**Bos taurus SUN1 (Sad1 and UNC84 domain containing 1) [G3MWU2]**

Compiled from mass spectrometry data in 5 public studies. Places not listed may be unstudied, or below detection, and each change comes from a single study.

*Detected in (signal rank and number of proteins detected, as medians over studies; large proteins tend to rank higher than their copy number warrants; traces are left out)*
4-6 cell embryo; rank 560 of 1600 (1 study)
rumen epithelium; rank 1100 of 3000 (1 study)
embryo; rank 870 of 1700 (1 study)
8-12 cell embryo; rank 1000 of 1600 (1 study)
granulosa cells; rank 2400 of 4100 (1 study)
myoblasts; rank 3100 of 4800 (1 study)

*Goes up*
conventional differentiation medium vs undifferentiated myoblasts in myoblast medium — primary bovine myoblast lines derived from skeletal muscle and expanded in culture — 1.9× (n=2)